== Small molecules in raw yellow onion (Allium cepa) by negative-mode reversed-phase LC-MS ==

Yellow onions were bought at grocery stores, and the edible part was chopped, freeze-dried and ground to powder. Polar and semi-polar metabolites were then profiled by reversed-phase liquid chromatography–mass spectrometry in negative ion mode. The study was part of a survey cataloguing the chemistry of common plant foods.

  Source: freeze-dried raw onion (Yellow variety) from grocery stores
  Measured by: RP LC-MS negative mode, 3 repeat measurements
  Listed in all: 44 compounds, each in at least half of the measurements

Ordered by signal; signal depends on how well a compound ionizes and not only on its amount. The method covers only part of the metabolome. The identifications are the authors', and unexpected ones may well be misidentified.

Rank,Metabolite
1,Citric acid
2,1-Kestose
3,"1,1-Kestotetraose"
4,Pyroglutamic acid
5,Aconitic acid
6,Histidine
7,Pyruvic acid
8,Sulfate (tentative)
9,3-Hydroxydecanoic acid
10,Pantothenic acid
11,Butyric acid or Isobutyric acid
12,Oleoyl ethanolamide
13,2-Methylcitric acid or Homocitric acid
14,Sinapic acid
15,N-Acetylmethionine
16,3-Hydroxyoctanoic acid
17,Digalactosylglycerol (tentative)
18,4-Hydroxybenzoic acid
19,FA 12:2 (tentative)
20,4-Hydroxycinnamic acid
21,Phosphoethanolamine
22,N6-Acetyllysine
23,2-Aminoadipic acid
24,Glycerol
25,LPG 16:0 (tentative)
26,Pantoic acid
27,FA 22:1
28,3-Hydroxyhexanoic acid
29,Phytic acid
30,Thymine
31,LPA 18:2 (tentative)
32,Xanthosine
33,N-Acetylisoleucine
34,S-Adenosylhomocysteine
35,LPA 18:1
36,O-Sulfotyrosine
37,FA 20:2
38,"5,6-Dihydrouridine"
39,N-Acetylphenylalanine
40,N-Acetylleucine
41,N-Acetyltyrosine
42,N6-Carbamoylthreonyladenosine
43,LPG 18:2 (tentative)
44,Octadecanedioic acid

After citric acid, the strongest signals are 1-kestose and 1,1-kestotetraose. These are short fructooligosaccharides, and onion bulbs store carbohydrate as fructans of this kind. Each row's share reflects relative ion intensity in this one analysis, not its share of the onion by weight.